## Human Caco-2 cells exposed to a TNF-alpha cytokine mix compared with untreated cells

Caco-2 cells, a colorectal adenocarcinoma line with enterocyte-like features, were exposed to a cytokine mixture containing tumour necrosis factor alpha to mimic the inflamed intestinal epithelium. They were compared with untreated cells. TNF-alpha and related inflammatory cytokines activate NF-kappaB and, with interferons, STAT1-driven gene programmes.

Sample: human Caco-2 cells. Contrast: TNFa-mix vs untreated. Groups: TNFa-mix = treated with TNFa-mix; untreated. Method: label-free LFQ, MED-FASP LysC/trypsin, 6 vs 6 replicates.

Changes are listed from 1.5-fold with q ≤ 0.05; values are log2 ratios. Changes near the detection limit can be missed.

Of 5241 proteins tested, 284 were higher and 124 lower in “TNFa-mix” than in “untreated”.

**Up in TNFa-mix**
- NOS2 | +13.7, 6/6 agree, q=7e-16
- TAP1 | +9.8, 6/6 agree, q=1e-11
- HELZ2 | +6.6, 6/6 agree, q=4e-08
- GBP1 | +6.5, 6/6 agree, q=2e-10
- APOL2 | +6.0, 6/6 agree, q=4e-09
- WARS1 | +5.4, 6/6 agree, q=9e-10
- TAP2 | +5.3, 6/6 agree, q=2e-07
- ICAM1 | +5.1, 6/6 agree, q=3e-12
- GBP4 | +5.1, 6/6 agree, q=9e-05
- IFIT3 | +4.9, 6/6 agree, q=5e-07
- JAG1 | +4.8, 6/6 agree, q=8e-10
- CFB | +4.7, 6/6 agree, q=2e-09
- TRIM15 | +4.6, 6/6 agree, q=3e-07
- ISG20 | +4.6, 6/6 agree, q=0.003
- CEACAM5 | +4.5, 6/6 agree, q=3e-07
- PSMB10 | +4.4, 6/6 agree, q=4e-06
- B2M | +3.8, 6/6 agree, q=2e-06
- OAS1 | +3.8, 6/6 agree, q=4e-07
- OAS3 | +3.5, 6/6 agree, q=6e-06
- TNFAIP3 | +3.5, 6/6 agree, q=4e-07
- IFNGR1 | +3.4, 6/6 agree, q=5e-08
- CTSS | +3.4, 6/6 agree, q=2e-06
- CASP10 | +3.3, 6/6 agree, q=0.0001
- PARP14 | +3.3, 6/6 agree, q=5e-07
- TNFSF10 | +3.3, 6/6 agree, q=4e-06
- GBP2 | +3.2, 6/6 agree, q=2e-10
- ZNFX1 | +3.2, 6/6 agree, q=8e-07
- TNIP1 | +3.0, 6/6 agree, q=1e-06
- PSMB9 | +3.0, 6/6 agree, q=1e-06
- KYNU | +2.7, 6/6 agree, q=6e-06
- NES | +2.6, 6/6 agree, q=2e-05
- TAPBP | +2.5, 6/6 agree, q=1e-08
- PLSCR1 | +2.5, 6/6 agree, q=9e-06
- LRP10 | +2.5, 6/6 agree, q=0.005
- STAT1 | +2.5, 6/6 agree, q=2e-10
- TRAFD1 | +2.5, 6/6 agree, q=8e-09
- HLA-A | +2.4, 6/6 agree, q=2e-09
- CD74 | +2.4, 6/6 agree, q=1e-08
- HLA-C | +2.4, 6/6 agree, q=1e-06
- LAMC2 | +2.2, 6/6 agree, q=4e-09
- RIGI | +2.2, 6/6 agree, q=3e-06
- LAP3 | +2.0, 6/6 agree, q=1e-09
- NFKB2 | +2.0, 6/6 agree, q=3e-07
- DDX21 | +2.0, 6/6 agree, q=2e-10
- MAP1LC3B/MAP1LC3B2/MAP1LC3A | +2.0, 5/5 agree, q=0.001
- CCDC86 | +2.0, 6/6 agree, q=0.005
- ISG15 | +2.0, 6/6 agree, q=3e-06
- SOAT1 | +1.9, 6/6 agree, q=0.007
- SAMHD1 | +1.8, 6/6 agree, q=4e-07
- SOD2 | +1.8, 6/6 agree, q=1e-07
- CLIC5 | +1.8, 6/6 agree, q=0.001
- PROCR | +1.8, 6/6 agree, q=0.002
- ITGA6 | +1.8, 6/6 agree, q=1e-06
- YBX3 | +1.8, 6/6 agree, q=1e-06
- SLC25A28 | +1.7, 6/6 agree, q=0.05
- DTX3L | +1.7, 6/6 agree, q=5e-06
- SDCBP | +1.6, 6/6 agree, q=2e-05
- CEACAM1 | +1.6, 6/6 agree, q=4e-06
- NAMPT | +1.6, 6/6 agree, q=2e-08
- TGM2 | +1.6, 6/6 agree, q=7e-08
- IRF9 | +1.6, 6/6 agree, q=0.003
- NFAT5 | +1.6, 6/6 agree, q=0.01
- YRDC | +1.6, 6/6 agree, q=0.0004
- FAT1 | +1.6, 6/6 agree, q=0.0002
- MAP7D1 | +1.5, 6/6 agree, q=0.01
- PARP9 | +1.5, 6/6 agree, q=0.0002
- SQSTM1 | +1.5, 6/6 agree, q=9e-07
- PWP2 | +1.5, 6/6 agree, q=0.02
- LTV1 | +1.5, 6/6 agree, q=0.002
- LAMB3 | +1.4, 6/6 agree, q=2e-07
- NMI | +1.4, 6/6 agree, q=1e-05
- CXCL16 | +1.4, 6/6 agree, q=0.006
- IFI35 | +1.4, 6/6 agree, q=2e-05
- RNF213 | +1.4, 6/6 agree, q=2e-07
- TACC1 | +1.4, 6/6 agree, q=0.001
- ZBTB7B | +1.4, 3/3 agree, q=0.02
- MAFF | +1.4, 6/6 agree, q=0.05
- GOSR2 | +1.4, 6/6 agree, q=0.04
- SDC4 | +1.3, 6/6 agree, q=3e-06
- STAT3 | +1.3, 6/6 agree, q=3e-06
- AMOTL2 | +1.3, 6/6 agree, q=0.003
- SRXN1 | +1.3, 6/6 agree, q=0.0002
- SFXN2 | +1.3, 4/4 agree, q=0.05
- EHD4 | +1.3, 6/6 agree, q=3e-07
- DNTTIP2 | +1.3, 6/6 agree, q=0.002
- MED15 | +1.2, 6/6 agree, q=0.04
- ARL5B | +1.2, 6/6 agree, q=0.004
- FNDC3B | +1.2, 5/6 agree, q=0.04
- TXNIP | +1.2, 6/6 agree, q=0.03
- PSMB8 | +1.2, 6/6 agree, q=0.006
- NUB1 | +1.2, 6/6 agree, q=0.001
- CASP4 | +1.2, 6/6 agree, q=4e-06
- WDR74 | +1.2, 6/6 agree, q=0.002
- GNL2 | +1.1, 6/6 agree, q=0.0001
- NOL10 | +1.1, 6/6 agree, q=0.01
- S100A11 | +1.1, 6/6 agree, q=0.0002
- SQOR | +1.1, 6/6 agree, q=2e-06
- NPM1 | +1.1, 6/6 agree, q=0.04
- NDFIP1 | +1.1, 6/6 agree, q=0.004
- PSME3 | +1.1, 6/6 agree, q=0.006
- MUC13 | +1.1, 6/6 agree, q=9e-05
- PPP2R1B | +1.1, 6/6 agree, q=9e-06
- MALSU1 | +1.1, 6/6 agree, q=0.02
- TSR1 | +1.1, 6/6 agree, q=0.03
- TOP1 | +1.0, 6/6 agree, q=1e-06
- POLR1G | +1.0, 6/6 agree, q=0.02
- PML | +1.0, 6/6 agree, q=1e-05
- FUNDC1 | +1.0, 6/6 agree, q=0.02
- BTAF1 | +1.0, 6/6 agree, q=0.001
- HIP1R | +1.0, 6/6 agree, q=2e-05
- PPA1 | +1.0, 6/6 agree, q=4e-06
- SRFBP1 | +1.0, 6/6 agree, q=0.001
- ABCF2 | +1.0, 6/6 agree, q=0.0003
- ITPKC | +1.0, 6/6 agree, q=0.01
- NOB1 | +1.0, 5/5 agree, q=0.02
- ITGB1 | +1.0, 6/6 agree, q=0.0003
- SEMA4B | +1.0, 5/5 agree, q=0.008
- CALCOCO2 | +1.0, 6/6 agree, q=0.01
- FKBP4 | +1.0, 6/6 agree, q=0.0007
- NIP7 | +0.9, 5/5 agree, q=0.02
- PFDN4 | +0.9, 6/6 agree, q=0.01
- SNTB2 | +0.9, 6/6 agree, q=0.02
- LGALS8 | +0.9, 6/6 agree, q=0.001
- CEBPB | +0.9, 6/6 agree, q=0.002
- DDX5 | +0.9, 6/6 agree, q=0.002
- ZNF609 | +0.9, 4/4 agree, q=0.05
- GPN1 | +0.9, 6/6 agree, q=0.02
- NOLC1 | +0.9, 6/6 agree, q=0.001
- PSME2 | +0.9, 6/6 agree, q=2e-07
- POLR1A | +0.9, 6/6 agree, q=0.002
- NIFK | +0.9, 6/6 agree, q=5e-05
- TBC1D2B | +0.9, 6/6 agree, q=0.04
- SH3GLB1 | +0.9, 6/6 agree, q=0.006
- DNAJA1 | +0.9, 6/6 agree, q=0.0009
- PNO1 | +0.9, 6/6 agree, q=0.004
- IPO4 | +0.9, 6/6 agree, q=0.02
- STAT2 | +0.9, 6/6 agree, q=0.02
- DDX47 | +0.9, 6/6 agree, q=0.01
- WDR12 | +0.8, 6/6 agree, q=0.001
- FAM210A | +0.8, 6/6 agree, q=0.02
- STAP2 | +0.8, 6/6 agree, q=0.0008
- SHROOM1 | +0.8, 6/6 agree, q=3e-05
- TBL3 | +0.8, 6/6 agree, q=0.02
- PRMT1 | +0.8, 6/6 agree, q=4e-05
- NGDN | +0.8, 6/6 agree, q=0.02
- RPL36 | +0.8, 6/6 agree, q=0.03
- CAPRIN1 | +0.8, 6/6 agree, q=0.0001
- SLC2A1 | +0.8, 6/6 agree, q=0.01
- EMG1 | +0.8, 6/6 agree, q=3e-05
- IRGQ | +0.8, 6/6 agree, q=0.02
- TXNDC9 | +0.8, 6/6 agree, q=0.0003
- PTPN2 | +0.8, 6/6 agree, q=0.02
- TARBP2 | +0.8, 5/5 agree, q=0.03
- SEC14L2 | +0.8, 6/6 agree, q=0.04
- DNAJC7 | +0.8, 6/6 agree, q=0.0009
- SP100 | +0.8, 6/6 agree, q=0.001
- BCL9L | +0.8, 6/6 agree, q=0.006
- MRPL44 | +0.8, 6/6 agree, q=0.04
- APRT | +0.8, 6/6 agree, q=0.03
- HK2 | +0.8, 6/6 agree, q=0.0009
- TTC39B | +0.8, 6/6 agree, q=0.02
- CLUH | +0.8, 6/6 agree, q=3e-05
- OGT | +0.8, 5/6 agree, q=0.04
- TLCD2 | +0.8, 6/6 agree, q=0.02
- KCTD5 | +0.8, 5/6 agree, q=0.05
- CYBA | +0.7, 6/6 agree, q=0.002
- ETF1 | +0.7, 6/6 agree, q=0.0004
- SCO2 | +0.7, 6/6 agree, q=0.02
- MMP14 | +0.7, 6/6 agree, q=0.007
- MKLN1 | +0.7, 5/5 agree, q=0.04
- WTAP | +0.7, 6/6 agree, q=0.01
- JPT1 | +0.7, 6/6 agree, q=4e-05
- RTKN | +0.7, 6/6 agree, q=0.0004
- APP | +0.7, 6/6 agree, q=0.005
- GTF2F2 | +0.7, 6/6 agree, q=0.02
- PEA15 | +0.7, 6/6 agree, q=0.04
- SETX | +0.7, 6/6 agree, q=0.02
- POLR1C | +0.7, 6/6 agree, q=0.04
- CD55 | +0.7, 6/6 agree, q=0.01
- PTRH2 | +0.7, 6/6 agree, q=0.02
- ZC3HAV1 | +0.7, 6/6 agree, q=0.0007
- SEC23B | +0.7, 6/6 agree, q=0.001
- MRPS7 | +0.7, 6/6 agree, q=0.02
- NOP2 | +0.7, 6/6 agree, q=0.0001
- TRIP12 | +0.7, 6/6 agree, q=0.04
- ANKLE2 | +0.7, 6/6 agree, q=0.04
- GRAMD2B | +0.7, 6/6 agree, q=0.02
- G3BP1 | +0.7, 5/6 agree, q=0.02
- WDR43 | +0.7, 6/6 agree, q=0.004
- PES1 | +0.7, 6/6 agree, q=0.04
- NFKB1 | +0.7, 6/6 agree, q=0.02
- CASP7 | +0.7, 4/4 agree, q=0.02
- TMEM33 | +0.7, 6/6 agree, q=0.02
- HEATR1 | +0.7, 6/6 agree, q=0.008
- MOB1A/MOB1B | +0.7, 6/6 agree, q=0.006
- GMDS | +0.7, 6/6 agree, q=5e-05
- SPINT1 | +0.7, 6/6 agree, q=0.002
- KARS1 | +0.7, 6/6 agree, q=3e-05
- PSMA4 | +0.7, 6/6 agree, q=0.01
- RSU1 | +0.7, 6/6 agree, q=0.05
- MGAT1 | +0.7, 6/6 agree, q=0.009
- EIF3J | +0.7, 6/6 agree, q=0.0001
- YTHDF2 | +0.7, 6/6 agree, q=0.01
- TRIM56 | +0.7, 6/6 agree, q=0.03
- UFD1 | +0.7, 6/6 agree, q=0.006
- HSPH1 | +0.7, 6/6 agree, q=0.0004
- GTPBP4 | +0.6, 6/6 agree, q=0.001
- VAMP8 | +0.6, 6/6 agree, q=0.004
- NOC3L | +0.6, 6/6 agree, q=0.04
- EIF2S2 | +0.6, 6/6 agree, q=0.0004
- NOC2L | +0.6, 6/6 agree, q=0.01
- TIGAR | +0.6, 6/6 agree, q=0.009
- UCK2 | +0.6, 6/6 agree, q=0.02
- EIF2AK2 | +0.6, 6/6 agree, q=0.001
- TRIM25 | +0.6, 6/6 agree, q=0.0001
- HM13 | +0.6, 6/6 agree, q=0.02
- CELF1 | +0.6, 6/6 agree, q=0.002
- TXLNG | +0.6, 6/6 agree, q=0.007
- ESF1 | +0.6, 6/6 agree, q=0.02
- EIF4A1 | +0.6, 6/6 agree, q=0.01
- MAT2A | +0.6, 6/6 agree, q=0.0005
- XRN1 | +0.6, 6/6 agree, q=0.007
- SRM | +0.6, 6/6 agree, q=0.03
- USP15 | +0.6, 6/6 agree, q=0.002
- KPNA2 | +0.6, 6/6 agree, q=0.005
- OPTN | +0.6, 6/6 agree, q=0.01
- SRPK1 | +0.6, 6/6 agree, q=0.007
- UTP14A | +0.6, 6/6 agree, q=0.04
- BRD2 | +0.6, 5/6 agree, q=0.04

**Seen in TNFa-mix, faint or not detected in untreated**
- UBD | 6/6 replicates
- NNMT | 6/6 replicates
- C3 | 6/6 replicates
- ALAS1 | 6/6 replicates
- GBP5 | 6/6 replicates
- IFIH1 | 6/6 replicates
- CASP1 | 6/6 replicates
- IFIT2 | 6/6 replicates
- EPSTI1 | 6/6 replicates
- C4A/C4B | 6/6 replicates
- TRIM16/TRIM16L | 5/6 replicates
- EPHA2 | 6/6 replicates
- UBE2L6 | 5/6 replicates
- TRIM22 | 5/6 replicates
- LGALS9 | 6/6 replicates
- APOL1 | 6/6 replicates
- IRF8 | 6/6 replicates
- IRF1 | 6/6 replicates
- IL3RA | 6/6 replicates
- CEACAM7 | 6/6 replicates
- APAF1 | 5/6 replicates
- CXCL11 | 6/6 replicates
- DNAJB6 | 5/6 replicates
- AREG | 6/6 replicates
- NOCT | 6/6 replicates
- IFI16 | 6/6 replicates
- POLR1D | 6/6 replicates
- TRMT11 | 5/6 replicates
- PIGR | 6/6 replicates
- RNF149 | 6/6 replicates
- GSDMB | 6/6 replicates
- VAMP5 | 6/6 replicates
- FILIP1L | 6/6 replicates
- BBC3 | 6/6 replicates
- CCND1 | 6/6 replicates
- DDX28 | 6/6 replicates
- FGD6 | 6/6 replicates
- HK1 | 6/6 replicates
- C1R | 5/6 replicates
- GEMIN6 | 5/6 replicates
- SP110 | 6/6 replicates
- IRAK2 | 5/6 replicates
- BCL3 | 5/6 replicates
- NOP16 | 5/6 replicates
- IL32 | 6/6 replicates
- PYROXD1 | 5/6 replicates
- SLC25A25 | 6/6 replicates
- ZNHIT6 | 5/6 replicates
- EFNB2 | 5/6 replicates
- MAP4K3 | 6/6 replicates
- IKBKE | 6/6 replicates
- TNFRSF1B | 6/6 replicates
- TICAM1 | 6/6 replicates
- CEP170 | 6/6 replicates
- IFIT5 | 6/6 replicates

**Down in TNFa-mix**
- SDC1 | -2.4, 4/4 agree, q=5e-05
- CYP1A1 | -2.3, 4/4 agree, q=0.003
- KIF20A | -1.9, 6/6 agree, q=1e-05
- RFLNA | -1.8, 5/5 agree, q=5e-07
- TMEM45B | -1.8, 6/6 agree, q=0.02
- PEG10 | -1.6, 6/6 agree, q=6e-05
- CLN3 | -1.5, 2/2 agree, q=0.02
- HPGD | -1.5, 6/6 agree, q=0.0004
- SLCO2B1 | -1.5, 6/6 agree, q=2e-08
- SORL1 | -1.4, 6/6 agree, q=4e-06
- PTPRF | -1.4, 6/6 agree, q=0.0003
- COBL | -1.4, 6/6 agree, q=0.0003
- UGT2A1 | -1.4, 6/6 agree, q=0.007
- TMPRSS6 | -1.3, 6/6 agree, q=0.006
- NDUFA13 | -1.3, 6/6 agree, q=0.03
- KIF11 | -1.3, 2/2 agree, q=0.01
- PDCD4 | -1.3, 6/6 agree, q=2e-06
- ERBB3 | -1.3, 6/6 agree, q=4e-06
- RNF123 | -1.3, 6/6 agree, q=0.02
- MRPL43 | -1.3, 6/6 agree, q=0.01
- AMN | -1.2, 2/2 agree, q=0.01
- SOWAHA | -1.2, 6/6 agree, q=0.0009
- CLRN3 | -1.2, 6/6 agree, q=0.0001
- BNIP3L | -1.2, 4/4 agree, q=0.01
- TPX2 | -1.2, 6/6 agree, q=0.006
- AJUBA | -1.1, 6/6 agree, q=0.004
- RDH10 | -1.1, 6/6 agree, q=0.03
- HAVCR1 | -1.1, 3/3 agree, q=0.003
- COQ8A | -1.1, 6/6 agree, q=0.008
- LRP2 | -1.1, 6/6 agree, q=2e-05
- CYP2W1 | -1.1, 6/6 agree, q=0.004
- LRP1 | -1.1, 6/6 agree, q=0.0002
- TK1 | -1.1, 4/4 agree, q=0.04
- ATXN3 | -1.0, 2/2 agree, q=0.05
- ARPC1B | -1.0, 5/6 agree, q=0.03
- CYP51A1 | -1.0, 3/3 agree, q=0.03
- CROT | -1.0, 5/5 agree, q=0.05
- FOXA1 | -1.0, 6/6 agree, q=0.0007
- TRAF2 | -1.0, 6/6 agree, q=0.002
- METTL17 | -1.0, 3/3 agree, q=0.03
- CYB561D2 | -1.0, 5/5 agree, q=0.04
- TRAM2 | -1.0, 6/6 agree, q=0.03
- TYRO3 | -1.0, 6/6 agree, q=0.002
- ATG9A | -1.0, 6/6 agree, q=0.001
- GATA6 | -1.0, 6/6 agree, q=0.0007
- CDC42EP4 | -1.0, 6/6 agree, q=0.03
- NRCAM | -1.0, 5/5 agree, q=0.03
- NUSAP1 | -1.0, 6/6 agree, q=0.001
- NDUFS1 | -1.0, 6/6 agree, q=0.0001
- LAMB2 | -0.9, 6/6 agree, q=0.005
- SKP1 | -0.9, 6/6 agree, q=0.03
- AADAT | -0.9, 4/4 agree, q=0.005
- NDUFS4 | -0.9, 6/6 agree, q=0.002
- TTYH3 | -0.9, 5/5 agree, q=0.01
- KIFC1 | -0.9, 6/6 agree, q=0.003
- DUSP9 | -0.9, 6/6 agree, q=0.02
- MCM7 | -0.9, 6/6 agree, q=0.01
- SORT1 | -0.9, 5/5 agree, q=0.04
- EFNA1 | -0.9, 6/6 agree, q=0.02
- ASGR1 | -0.9, 6/6 agree, q=0.01
- UBE2C | -0.9, 6/6 agree, q=0.01
- ATRN | -0.9, 6/6 agree, q=0.006
- CUL9 | -0.9, 4/4 agree, q=0.03
- KHNYN | -0.9, 6/6 agree, q=0.004
- CDKN1B | -0.9, 5/5 agree, q=0.007
- APOD | -0.9, 3/3 agree, q=0.04
- CDC42BPG | -0.8, 5/6 agree, q=0.05
- UGT2A3 | -0.8, 6/6 agree, q=0.0009
- CIAO3 | -0.8, 5/5 agree, q=0.02
- FBXO22 | -0.8, 6/6 agree, q=0.03
- ERBB2 | -0.8, 6/6 agree, q=0.005
- SLC17A5 | -0.8, 6/6 agree, q=0.003
- MXRA8 | -0.8, 4/4 agree, q=0.02
- ZNF428 | -0.8, 6/6 agree, q=0.03
- DCAF11 | -0.8, 5/5 agree, q=0.01
- TOP2A | -0.8, 6/6 agree, q=0.007
- NR2F6 | -0.8, 5/5 agree, q=0.01
- ADI1 | -0.8, 6/6 agree, q=0.02
- SIPA1L3 | -0.8, 6/6 agree, q=0.006
- FUCA1 | -0.8, 6/6 agree, q=0.03
- CYP27A1 | -0.7, 6/6 agree, q=0.002
- TMT1A | -0.7, 6/6 agree, q=0.001
- HSPG2 | -0.7, 6/6 agree, q=0.0008
- ANK2 | -0.7, 6/6 agree, q=0.05
- HECTD3 | -0.7, 6/6 agree, q=0.006
- BICC1 | -0.7, 6/6 agree, q=0.007
- PTK7 | -0.7, 6/6 agree, q=0.0003
- MKI67 | -0.7, 5/6 agree, q=0.05
- CRACD | -0.7, 6/6 agree, q=0.03
- DHFR | -0.7, 6/6 agree, q=0.02
- PLA2G15 | -0.7, 6/6 agree, q=0.02
- NEU1 | -0.7, 6/6 agree, q=0.002
- GGT7 | -0.7, 6/6 agree, q=0.03
- BNIP3 | -0.7, 6/6 agree, q=0.03
- PTPN18 | -0.7, 6/6 agree, q=0.03
- CTSL | -0.7, 2/2 agree, q=0.05
- COX6C | -0.7, 6/6 agree, q=0.02
- SLC38A7 | -0.7, 4/4 agree, q=0.03
- MEP1A | -0.6, 6/6 agree, q=0.006
- CDK1 | -0.6, 6/6 agree, q=0.003
- HMOX1 | -0.6, 2/2 agree, q=0.04
- LMAN2L | -0.6, 6/6 agree, q=0.01
- RAB4A | -0.6, 6/6 agree, q=0.005
- GLTPD2 | -0.6, 6/6 agree, q=0.007
- MYO1A | -0.6, 6/6 agree, q=0.02
- PLCD1 | -0.6, 6/6 agree, q=0.02
- MSMO1 | -0.6, 6/6 agree, q=0.04
- ECH1 | -0.6, 6/6 agree, q=0.02
- DCAF8 | -0.6, 6/6 agree, q=0.02
- ZZEF1 | -0.6, 6/6 agree, q=0.01

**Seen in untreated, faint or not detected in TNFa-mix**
- APH1A | 5/6 replicates
- CRIPT | 5/6 replicates
- BSPRY | 5/6 replicates
- AURKA | 5/6 replicates
- SS18L1 | 5/6 replicates
- MB21D2 | 5/6 replicates
- WDR20 | 5/6 replicates
- SREBF2 | 6/6 replicates
- ZBTB8OS | 5/6 replicates
- PTPRU | 6/6 replicates
- SLC27A1 | 5/6 replicates
- PMM1 | 6/6 replicates
- BTNL8 | 6/6 replicates
- ROR1/ROR2 | 6/6 replicates

The increases centre on interferon- and NF-kappaB-responsive proteins: inducible nitric oxide synthase, guanylate-binding proteins, IFIT and OAS antiviral proteins, the immunoproteasome subunits PSMB9 and PSMB10, TAP1 and TAP2, complement factors, and the NF-kappaB feedback regulators TNFAIP3 and TNIP1. Several mitotic proteins, including KIF11, KIF20A and TPX2, are lower, and aurora kinase A was detected only in untreated cells, which suggests slower proliferation under cytokine exposure. Very large fold changes reflect proteins barely detectable in untreated cells.